Title: Pseudomonas aeruginosa waaF lipopolysaccharide heptosyltransferase II

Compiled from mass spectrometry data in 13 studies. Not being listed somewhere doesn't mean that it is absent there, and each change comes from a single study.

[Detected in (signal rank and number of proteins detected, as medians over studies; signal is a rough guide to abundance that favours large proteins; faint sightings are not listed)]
cultured cells	#1000 of 3000 (11 studies, middle half 870 to 1300)
cultured cells (Pseudomonas aeruginosa with Pseudomonas phage WCHPA-P1)	#1100 of 3400 (1 study)
cultured cells (Pseudomonas aeruginosa with Pseudomonas phage phiKZ)	#1500 of 3000 (2 studies, 1300 to 1700)
intracellular in epithelial cells (Pseudomonas aeruginosa with Homo sapiens)	#2300 of 4200 (1 study)

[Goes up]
oxaborole-resistant mutant 5 vs wild type [Pseudomonas aeruginosa cultured in LB medium to early stationary phase]: 1.7x (n=4)
oxaborole-resistant mutant 7 vs wild type [Pseudomonas aeruginosa cultured in LB medium to early stationary phase]: 1.6x (n=4)
oxaborole-resistant mutant 10 vs wild type [Pseudomonas aeruginosa cultured in LB medium to early stationary phase]: 1.5x (n=4)
oxaborole-resistant mutant 11 vs wild type [Pseudomonas aeruginosa cultured in LB medium to early stationary phase]: 1.8x (n=4)

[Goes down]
nutrient-replete growth vs 48 h nitrogen starvation [Pseudomonas aeruginosa UCBPP-PA14 cells in MOPS minimal medium]: 1.5x (n=4)